Q6ZW64 cDNA FLJ41552 fis, clone COLON2004478, highly similar to Protein Tro alpha1 H,myeloma in Homo sapiens

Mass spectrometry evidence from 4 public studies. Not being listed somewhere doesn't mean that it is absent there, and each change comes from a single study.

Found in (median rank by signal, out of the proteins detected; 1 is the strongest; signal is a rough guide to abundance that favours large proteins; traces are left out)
vagina (microbial community with Homo sapiens): no. 31 of 520 (1 study)
breast milk: no. 56 of 460 (1 study)
municipal wastewater influent (microbial community with Homo sapiens): no. 3600 of 9000 (1 study)

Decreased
surgically resected breast tissue from patients with triple-negative breast cancer; triple-negative breast tumor vs matched adjacent non-tumor tissue: 8-fold (n=9)